# 23687805, Uncharacterized protein in Aedes aegypti [J9HSX8]

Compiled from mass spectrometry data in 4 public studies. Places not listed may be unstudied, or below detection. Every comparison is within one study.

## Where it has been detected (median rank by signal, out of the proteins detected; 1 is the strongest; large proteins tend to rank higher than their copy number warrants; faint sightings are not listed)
- Aag-2 cells (Aedes aegypti with Chikungunya virus) [no. 160 of 1300 (1 study)]
- Aag-2 cells [no. 250 of 1400 (1 study)]
- larva [no. 390 of 860 (1 study)]
- testis (Aedes aegypti with Wolbachia pipientis) [no. 1200 of 2400 (1 study)]
- midgut [no. 1700 of 2900 (1 study)]

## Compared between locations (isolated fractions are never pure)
- early embryo vs testis [Aedes aegypti]: quantified only in testis (n=3)